# Rbm42 RNA-binding protein 42, Rattus norvegicus [Q6AXT7]

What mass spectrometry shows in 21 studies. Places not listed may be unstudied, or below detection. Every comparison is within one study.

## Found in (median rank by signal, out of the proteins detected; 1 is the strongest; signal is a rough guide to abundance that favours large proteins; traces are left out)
- spleen | no. 1200 of 2600 (1 study)
- atrial cardiomyocytes | no. 1800 of 4400 (1 study)
- PC12 cells | no. 1700 of 3600 (1 study)
- INS-1E cells | no. 2900 of 10000 (1 study)
- INS-1 832/13 cells | no. 1700 of 3200 (1 study)
- testis | no. 1700 of 3100 (3 studies, 1700 to 3000)
- heart ventricle | no. 1400 of 2100 (1 study)
- astrocytes | no. 2000 of 3700 (1 study)
- NR8383 cells | no. 2900 of 6000 (1 study)
- cultured neuronal cells | no. 3200 of 6300 (1 study)
- R28 cells | no. 2600 of 4200 (1 study)
- INS-1 cells | no. 3000 of 4600 (1 study)
- lung | no. 3200 of 5100 (3 studies, 1900 to 4800)
- neurointermediate lobe of pituitary | no. 3800 of 7400 (2 studies, 3100 to 4500)
- bone marrow mesenchymal stromal cells | no. 4000 of 7300 (1 study)
- kidney | no. 4400 of 7600 (2 studies, 4100 to 4700)
- frontal cortex | no. 4200 of 6700 (1 study)

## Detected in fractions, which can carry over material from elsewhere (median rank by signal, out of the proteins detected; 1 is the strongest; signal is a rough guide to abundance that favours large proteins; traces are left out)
- INS-1E cells, nucleus | no. 1100 of 9300 (1 study)
- INS-1E cells, membranes | no. 2000 of 9300 (1 study)

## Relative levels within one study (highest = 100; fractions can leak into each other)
- fractions of INS-1E cells: nucleus 100, membranes 33, whole 19, cytoplasm 2

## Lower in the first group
- bronchopulmonary dysplasia model with vehicle vs sham [lungs of neonatal rats]: quantified only in Sham (n=6)

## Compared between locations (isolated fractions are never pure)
- cytoplasm vs total lysate [Rattus norvegicus INS-1E cells]: 9.8× lower (n=3)
- nucleus vs total lysate [Rattus norvegicus INS-1E cells]: 4.8× higher (n=3)